== IDH1 (Isocitrate dehydrogenase [NADP] cytoplasmic), Homo sapiens (entries 1 to 278 of 1394) ==

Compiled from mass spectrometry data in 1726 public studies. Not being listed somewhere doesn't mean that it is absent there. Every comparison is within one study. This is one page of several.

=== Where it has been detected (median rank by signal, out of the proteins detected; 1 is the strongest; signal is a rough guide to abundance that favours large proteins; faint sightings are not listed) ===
• MNT-1 cells  no. 20 of 5800 (2 studies, 17 to 22)
• patient-derived tumoroids  no. 32 of 6600 (1 study)
• iPSC-derived neuronal cells  no. 37 of 7600 (1 study)
• C3A cells  no. 35 of 3400 (1 study)
• HepAD38 cells  no. 45 of 4400 (1 study)
• cervical squamous cell carcinoma cells  no. 58 of 6300 (1 study)
• differentiated neural progenitor cells  no. 61 of 5900 (1 study)
• induced hepatocytes  no. 61 of 5900 (1 study)
• VCaP cells  no. 64 of 6300 (2 studies, 35 to 93)
• LS180 cells  no. 88 of 11000 (1 study)
• choroid plexus organoids  no. 72 of 6300 (1 study)
• liver  no. 62 of 4700 (21 studies, middle half 38 to 96)
• H1944 cells  no. 47 of 2700 (1 study)
• OV81.2 cells  no. 78 of 7200 (1 study)
• K029A cells  no. 75 of 6600 (1 study)
• colon goblet cells  no. 79 of 6800 (1 study)
• Huh7 cells (Homo sapiens with SARS coronavirus)  no. 78 of 6500 (1 study)
• HepG2 cells  no. 74 of 5700 (22 studies, middle half 42 to 130)
• hepatic progenitor cells  no. 57 of 3400 (1 study)
• BT-20 cells  no. 77 of 6000 (2 studies, 48 to 110)
• transplanted colon organoids  no. 68 of 4700 (1 study)
• primary hepatocytes  no. 70 of 4900 (3 studies, 36 to 73)
• iPSC-derived microglia  no. 70 of 4800 (4 studies, 19 to 120)
• colon organoids  no. 59 of 3300 (3 studies, 57 to 160)
• prostate cancer organoids  no. 86 of 7100 (1 study)
• pancreatic duct-like organoids  no. 75 of 5200 (2 studies, 61 to 89)
• OE19 cells  no. 60 of 3200 (1 study)
• adipocytes  no. 64 of 3700 (2 studies, 60 to 69)
• HepaRG cells  no. 50 of 2200 (3 studies, 42 to 54)
• hESC-derived organoids  no. 91 of 7200 (1 study)
• GP2d cells  no. 86 of 6200 (1 study)
• iPSC-derived neural cells  no. 100 of 8300 (1 study)
• microglia  no. 94 of 7200 (1 study)
• trophectoderm-like cells  no. 100 of 8600 (1 study)
• colorectal cancer organoids  no. 76 of 4600 (4 studies, 49 to 100)
• hepatocytes  no. 68 of 3500 (7 studies, 21 to 240)
• iPSC-derived dopaminergic neurons  no. 110 of 8800 (1 study)
• colorectal adenoma  no. 82 of 5200 (2 studies, 68 to 97)
• prostate tumor orthograft (Homo sapiens with Mus musculus)  no. 63 of 3000 (1 study)
• hepatocyte spheroids  no. 66 of 3200 (3 studies, 33 to 130)
• H9 embryonic stem cells  no. 79 of 4600 (1 study)
• intestinal epithelial cell monolayers  no. 90 of 5500 (1 study)
• intestinal organoid monolayers (Homo sapiens with microbial community)  no. 97 of 6300 (1 study)
• cartilage chondrocytes  no. 68 of 3100 (1 study)
• pancreatic β-like cell spheroids  no. 60 of 2400 (1 study)
• cultured adipocytes  no. 96 of 6000 (1 study)
• UPMM2 cells  no. 73 of 3000 (1 study)
• metastatic pancreatic ductal adenocarcinoma tumor  no. 110 of 7000 (1 study)
• NT2-D1 cells  no. 94 of 4800 (1 study)
• iPSC-derived macrophages  no. 91 of 4500 (4 studies, 47 to 130)
• naive pluripotent stem cells  no. 93 of 4300 (1 study)
• NCI-H292 cells  no. 64 of 2000 (1 study)
• luminal progenitor cells  no. 110 of 5800 (1 study)
• synovial membrane  no. 120 of 7000 (1 study)
• urothelial cells  no. 130 of 7500 (1 study)
• seminal plasma  no. 32 of 460 (2 studies, 26 to 37)
• urothelial cells (Homo sapiens with BK polyomavirus)  no. 130 of 7500 (1 study)
• retinal pigment epithelium  no. 130 of 7100 (1 study)
• 92-1 cells  no. 81 of 2900 (1 study)
• iPSC-derived retinal pigment epithelium  no. 130 of 7600 (1 study)
• embryonic stem cells  no. 130 of 7100 (6 studies, 46 to 490)
• pluripotent stem cell-derived neurons  no. 98 of 4100 (1 study)
• hepatocyte-like cells  no. 88 of 3300 (1 study)
• SW1463 cells  no. 140 of 8600 (1 study)
• VL-17A cells  no. 120 of 6100 (1 study)
• iPSC-derived neurons  no. 130 of 6800 (6 studies, 64 to 280)
• neural stem cells  no. 140 of 8400 (2 studies, 96 to 190)
• cortical organoids  no. 110 of 4800 (5 studies, 59 to 160)
• stem cell-derived cerebral organoids  no. 120 of 5600 (1 study)
• organotypic epidermis  no. 140 of 6700 (1 study)
• prostate  no. 84 of 2500 (5 studies, 23 to 160)
• placenta barrier model  no. 140 of 7000 (1 study)
• prostate tumor xenograft  no. 65 of 1500 (1 study)
• Huh1 cells  no. 130 of 5900 (2 studies, 110 to 150)
• stem cell-derived islets  no. 120 of 4700 (1 study)
• mature monocyte-derived dendritic cells  no. 110 of 3800 (1 study)
• semen  no. 62 of 1300 (2 studies, 52 to 71)
• LNCaP AI cells  no. 140 of 6700 (1 study)
• Mono-Mac-6 cells  no. 140 of 6000 (1 study)
• monocyte-derived mature dendritic cells  no. 110 of 3900 (1 study)
• HFFF-TERT fibroblasts (Homo sapiens with human cytomegalovirus)  no. 130 of 5800 (1 study)
• induced neurons  no. 130 of 5900 (5 studies, 84 to 250)
• UPMM3 cells  no. 100 of 3200 (1 study)
• BT-474 cells  no. 140 of 5800 (4 studies, 110 to 540)
• CHME3 cells  no. 110 of 3800 (1 study)
• bile  no. 80 of 2000 (2 studies, 74 to 86)
• Huh7 cells (Homo sapiens with Severe acute respiratory syndrome coronavirus 2)  no. 140 of 5900 (2 studies, 100 to 170)
• PL-21 cells  no. 140 of 5700 (1 study)
• kidney tubulointerstitium  no. 150 of 6800 (1 study)
• subcutaneous adipose tissue  no. 100 of 3100 (4 studies, 34 to 170)
• brown adipocytes  no. 100 of 3100 (1 study)
• induced pluripotent stem cells  no. 150 of 7000 (20 studies, middle half 110 to 200)
• monocyte-derived mature dendritic cells (Homo sapiens with Human alphaherpesvirus 2)  no. 110 of 3900 (1 study)
• mature monocyte-derived dendritic cells (Homo sapiens with human herpesvirus 2)  no. 110 of 3800 (1 study)
• neural stem cell spheroids  no. 94 of 2600 (1 study)
• KM12L4a cells  no. 140 of 5600 (1 study)
• adrenal gland  no. 150 of 6300 (3 studies, 120 to 170)
• cerebral organoids  no. 140 of 5400 (9 studies, middle half 100 to 190)
• tumor  no. 150 of 6200 (1 study)
• LS174T cells  no. 130 of 4700 (2 studies, 93 to 160)
• mature monocyte-derived dendritic cells (Homo sapiens with human herpesvirus 1)  no. 120 of 3800 (1 study)
• nasal epithelium ALI culture  no. 120 of 4300 (1 study)
• Caco-2 cells (Homo sapiens with Severe acute respiratory syndrome coronavirus 2)  no. 140 of 5100 (4 studies, 72 to 250)
• cortical neurons  no. 89 of 2200 (1 study)
• SGBS preadipocytes  no. 98 of 2600 (1 study)
• A549-hACE2 cells  no. 160 of 6700 (1 study)
• liver spheroids  no. 120 of 3700 (2 studies, 99 to 140)
• SCC13 cells  no. 130 of 4400 (1 study)
• H441 cells  no. 170 of 7600 (3 studies, 120 to 590)
• KM12C cells  no. 160 of 6800 (1 study)
• honeycomb cyst airway  no. 120 of 3500 (1 study)
• circulating osteoprogenitor cells  no. 110 of 2900 (1 study)
• NUGC cells  no. 96 of 2200 (1 study)
• WM239A cells  no. 170 of 7200 (1 study)
• UPMD2 cells  no. 120 of 3200 (1 study)
• granulosa cells  no. 130 of 4000 (4 studies, 92 to 260)
• Huh7 cells  no. 170 of 6500 (14 studies, middle half 71 to 450)
• MM6 cells  no. 160 of 5900 (1 study)
• monocyte-derived mature dendritic cells (Homo sapiens with Human alphaherpesvirus 1)  no. 130 of 3900 (1 study)
• LNCaP cells  no. 150 of 5000 (8 studies, middle half 100 to 180)
• A549-hACE2 cells (Homo sapiens with Severe acute respiratory syndrome coronavirus 2)  no. 170 of 6700 (1 study)
• iPSC-derived midbrain dopaminergic neurons  no. 170 of 6800 (2 studies)
• endometrial organoids  no. 69 of 1100 (1 study)
• pluripotent stem cells  no. 160 of 5600 (1 study)
• sperm  no. 110 of 2600 (9 studies, middle half 86 to 620)
• pancreatic neuroendocrine neoplasm  no. 180 of 7000 (1 study)
• jejunal mucosa  no. 170 of 6400 (1 study)
• endometrium  no. 140 of 4000 (1 study)
• pleura  no. 160 of 5500 (1 study)
• nasal epithelium ALI culture (Homo sapiens with Severe acute respiratory syndrome coronavirus 2)  no. 140 of 4300 (1 study)
• enteroids  no. 170 of 6300 (1 study)
• Huh7 cells (Homo sapiens with MERS coronavirus)  no. 180 of 6900 (1 study)
• jejunal enterocytes  no. 170 of 6200 (1 study)
• Caco-2 cells  no. 150 of 4500 (7 studies, 18 to 250)
• OKF6/TERT1 cells  no. 140 of 4100 (1 study)
• Huh-7 Lunet cells  no. 120 of 2700 (1 study)
• monocyte-derived macrophages  no. 130 of 3400 (11 studies, middle half 90 to 260)
• air-liquid interface bronchial epithelial cultures (Homo sapiens with Rhinovirus C)  no. 100 of 1900 (1 study)
• 22Rv1 cells  no. 160 of 5100 (9 studies, middle half 96 to 210)
• exocrine pancreas  no. 180 of 5800 (2 studies, 79 to 280)
• fibroblasts (Homo sapiens with human cytomegalovirus)  no. 190 of 6600 (1 study)
• brain organoids (Homo sapiens with Oropouche virus)  no. 170 of 5200 (1 study)
• embryoid bodies  no. 200 of 7200 (1 study)
• iPSC-derived cardiac cells  no. 200 of 6800 (1 study)
• AsPC-1 cells  no. 150 of 4000 (3 studies, 150 to 190)
• pheochromocytoma cells  no. 140 of 3600 (1 study)
• colon mucosa  no. 150 of 3700 (4 studies, 100 to 180)
• synovial fibroblasts  no. 130 of 3200 (2 studies, 120 to 140)
• skin-derived mast cells  no. 150 of 4100 (1 study)
• iPSC-derived astrocytes (Homo sapiens with JC polyomavirus)  no. 210 of 7600 (1 study)
• urothelial tumor cells  no. 150 of 3700 (1 study)
• ileum  no. 150 of 3500 (1 study)
• MEL202 R625G-DEG cells  no. 230 of 7900 (1 study)
• KM12SM cells  no. 210 of 6700 (1 study)
• MCF7 and T47D cells  no. 220 of 7400 (1 study)
• ovarian tumor  no. 220 of 7300 (3 studies, 140 to 300)
• HCCLM3 cells  no. 200 of 5800 (1 study)
• 2102Ep cells  no. 150 of 3200 (1 study)
• adrenal medulla  no. 130 of 2400 (1 study)
• OECM-1 cells  no. 220 of 6700 (1 study)
• urothelial tumoroids  no. 160 of 3800 (1 study)
• NCI-H838 cells  no. 150 of 3100 (1 study)
• metastatic tumor  no. 120 of 2100 (1 study)
• telencephalic organoids  no. 210 of 5900 (1 study)
• HCC1937 cells  no. 170 of 4100 (1 study)
• ascending colon  no. 130 of 2300 (1 study)
• NCI-H1568 cells  no. 230 of 7200 (1 study)
• HCA2 fibroblasts  no. 120 of 2000 (1 study)
• renal proximal tubular epithelial cells  no. 240 of 7500 (1 study)
• iPSC-derived cardiomyocyte differentiation culture  no. 180 of 4400 (1 study)
• iPSC-derived podocytes  no. 160 of 3400 (1 study)
• MDA-MB-468 cells  no. 210 of 5600 (5 studies, 140 to 310)
• ABC-1 cells  no. 160 of 3300 (1 study)
• A549 cells (Homo sapiens with Simian adenovirus Y25 with Severe acute respiratory syndrome coronavirus 2)  no. 230 of 6400 (1 study)
• renal proximal tubular epithelial cells (Homo sapiens with BK polyomavirus)  no. 250 of 7500 (1 study)
• pericytes (Homo sapiens with Severe acute respiratory syndrome coronavirus 2)  no. 230 of 6500 (1 study)
• DLD-1 cells  no. 180 of 3800 (9 studies, middle half 120 to 210)
• upper respiratory tract swabs (Homo sapiens with Severe acute respiratory syndrome coronavirus 2)  no. 100 of 1200 (1 study)
• visceral adipose tissue  no. 140 of 2300 (3 studies, 77 to 200)
• cartilage  no. 73 of 620 (1 study)
• peripheral blood leukocytes  no. 190 of 4100 (1 study)
• pericytes (Homo sapiens with Human immunodeficiency virus 1 with Severe acute respiratory syndrome coronavirus 2)  no. 240 of 6500 (1 study)
• U1 cells (Homo sapiens with Human immunodeficiency virus 1)  no. 240 of 6400 (1 study)
• midbrain organoids  no. 200 of 4400 (2 studies, 73 to 320)
• Capan-2 cells  no. 150 of 2400 (3 studies, 120 to 240)
• SEM cells  no. 270 of 8100 (1 study)
• A549 cells  no. 240 of 6200 (33 studies, middle half 160 to 310)
• SK-MEL-28 cells  no. 250 of 7000 (2 studies, 110 to 400)
• ML-2 cells  no. 230 of 5800 (1 study)
• adipose tissue mast cells  no. 170 of 3000 (1 study)
• H4 cells  no. 220 of 5100 (1 study)
• testis  no. 190 of 3900 (2 studies, 150 to 240)
• QH cells  no. 180 of 3500 (1 study)
• SW48 cells  no. 180 of 3400 (1 study)
• leukemic stem/progenitor cells  no. 280 of 7800 (1 study)
• neural progenitor cells  no. 200 of 4000 (6 studies, 39 to 380)
• IGROV1 cells  no. 230 of 5200 (1 study)
• ovarian carcinoma  no. 210 of 4400 (1 study)
• uterine fluid  no. 160 of 2400 (1 study)
• H4 neuroglioma cells  no. 190 of 3500 (1 study)
• double-positive cells  no. 240 of 5800 (1 study)
• urinary bladder  no. 180 of 3100 (2 studies, 100 to 250)
• iPSC-derived cortical neurons  no. 240 of 5500 (2 studies, 200 to 280)
• iPSC-derived myoblasts  no. 240 of 5700 (1 study)
• A549 cells (Homo sapiens with Influenza A virus)  no. 270 of 7100 (4 studies, 120 to 620)
• jejunal enteroids  no. 270 of 6700 (1 study)
• OCI-AML3 cells  no. 220 of 4300 (3 studies, 180 to 550)
• lung tumor  no. 230 of 4700 (5 studies, 110 to 630)
• skeletal muscle organoids  no. 100 of 920 (1 study)
• LS1034 cells  no. 290 of 7900 (1 study)
• gastric cancer cell lines  no. 290 of 7500 (1 study)
• SNU-475 cells  no. 110 of 1000 (1 study)
• small airway  no. 170 of 2600 (1 study)
• valve interstitial cells  no. 300 of 7600 (1 study)
• mitral valve  no. 190 of 3000 (1 study)
• blastocyst  no. 260 of 5800 (1 study)
• pancreatic islets  no. 230 of 4700 (3 studies, 94 to 450)
• A-498 cells  no. 250 of 5300 (2 studies, 220 to 280)
• monocyte-derived dendritic cells  no. 160 of 2100 (1 study)
• tear fluid  no. 160 of 2100 (8 studies, middle half 130 to 180)
• Calu-3 cells (Homo sapiens with Severe acute respiratory syndrome coronavirus 2)  no. 300 of 7400 (4 studies, 140 to 530)
• neurons  no. 260 of 5800 (1 study)
• 2-cell embryo  no. 270 of 6100 (1 study)
• mesangial cells  no. 290 of 6800 (1 study)
• patient-derived glioblastoma cells  no. 220 of 4100 (1 study)
• BeWo b30 cells  no. 220 of 4000 (1 study)
• articular chondrocytes  no. 220 of 4000 (2 studies, 120 to 320)
• H1792 cells  no. 190 of 2900 (1 study)
• pancreatic tumor  no. 250 of 5100 (4 studies, 150 to 300)
• Hep3B2.1-7 cells  no. 290 of 6600 (1 study)
• 3D intestinal model (Homo sapiens with Entamoeba histolytica)  no. 130 of 1200 (1 study)
• skin mast cells  no. 190 of 2900 (1 study)
• Ishikawa cells  no. 260 of 5400 (2 studies, 200 to 320)
• macrophages  no. 220 of 3600 (2 studies, 140 to 300)
• nasal mucosa  no. 180 of 2400 (2 studies, 170 to 190)
• medulloblastoma tumor  no. 330 of 8300 (1 study)
• trophoblast stem cells  no. 240 of 4400 (1 study)
• monocytes  no. 200 of 2900 (4 studies, 110 to 260)
• medulloblastoma  no. 320 of 7700 (2 studies, 320 to 330)
• coronary artery smooth muscle cells  no. 220 of 3600 (2 studies, 170 to 270)
• pericytes  no. 300 of 6500 (1 study)
• 451Lu cells  no. 240 of 4000 (1 study)
• MRC-5 cells (Homo sapiens with Simian adenovirus Y25 with Severe acute respiratory syndrome coronavirus 2)  no. 290 of 5900 (1 study)
• maternal-fetal contact region  no. 130 of 1200 (1 study)
• colon  no. 250 of 4300 (9 studies, middle half 160 to 340)
• pancreas  no. 230 of 3600 (6 studies, 91 to 430)
• kidney cortex  no. 260 of 4600 (2 studies, 170 to 360)
• 1321N1 cells  no. 400 of 11000 (1 study)
• Ewing sarcoma cells  no. 330 of 7300 (1 study)
• ChiPS4 cells  no. 240 of 3900 (1 study)
• A549-ACE2 cells (Homo sapiens with Severe acute respiratory syndrome-related coronavirus)  no. 300 of 5700 (1 study)
• LGG275 astrocytoma cells  no. 290 of 5300 (1 study)
• kidney tubular epithelial cells  no. 380 of 9200 (1 study)
• U-937 cells  no. 280 of 4900 (7 studies, 150 to 350)
• 3D intestinal model  no. 130 of 1100 (1 study)
• NB1 cells  no. 360 of 8300 (2 studies, 300 to 420)
• stem cell-derived cardiomyocyte aggregates  no. 250 of 4000 (1 study)
• melanoma  no. 340 of 7300 (3 studies, 310 to 540)
• BxPC-3 cells  no. 230 of 3300 (3 studies, 230 to 450)
• Mast97 cells  no. 370 of 8700 (1 study)
• alveolar type 2 epithelial cells  no. 200 of 2600 (1 study)
• LX-2 cells  no. 340 of 7300 (2 studies, 270 to 420)
• UMRC-2 cells  no. 200 of 2400 (1 study)
• skin organoid epidermis  no. 340 of 7100 (1 study)
• KG-1 cells  no. 310 of 6000 (1 study)
• ocular surface  no. 160 of 1600 (1 study)
• bone marrow stromal cells  no. 220 of 2800 (2 studies, 200 to 240)
• U-87 MG cells  no. 300 of 5200 (4 studies, 85 to 840)
• HFFF2 cells  no. 340 of 6700 (1 study)
• kidney  no. 220 of 2700 (10 studies, middle half 180 to 310)
• thyroid gland  no. 260 of 4000 (3 studies, 250 to 370)
• iPS cells  no. 240 of 3400 (5 studies, 190 to 600)
• OCI-Ly1 cells  no. 380 of 7900 (1 study)
• HFFF-TERT fibroblasts  no. 350 of 6900 (2 studies, 190 to 510)
• cortical plate  no. 220 of 2600 (1 study)
• NCI-H2030 cells  no. 320 of 5600 (2 studies, 310 to 320)
• A673 cells  no. 330 of 5900 (2 studies, 230 to 430)
• exocrine pancreas parenchyma  no. 210 of 2500 (1 study)